**ANXA2, Annexin in Cavia porcellus**

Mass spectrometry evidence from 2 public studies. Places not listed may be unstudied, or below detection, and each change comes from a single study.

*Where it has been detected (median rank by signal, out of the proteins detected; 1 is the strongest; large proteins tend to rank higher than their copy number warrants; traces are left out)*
- sclera; #16 of 6100 (1 study)
- cochlea; #12 of 1300 (1 study)
- choroid; #36 of 6700 (1 study)
- retina; #1200 of 6600 (1 study)